Title: Rpgrip1 – X-linked retinitis pigmentosa GTPase regulator-interacting protein 1, Mus musculus

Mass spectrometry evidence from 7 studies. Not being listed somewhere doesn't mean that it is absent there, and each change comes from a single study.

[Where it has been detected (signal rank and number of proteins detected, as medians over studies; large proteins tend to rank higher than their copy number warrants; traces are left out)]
  IMG microglial cells | #610 of 8100 (1 study)
  testis | #3200 of 7200 (2 studies, 3100 to 3400)
  retina | #3600 of 6100 (3 studies, 2000 to 4200)

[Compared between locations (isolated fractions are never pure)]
  outer nuclear layer vs photoreceptor segments, in control mice [Mus musculus]: 3.3-fold lower (n=6)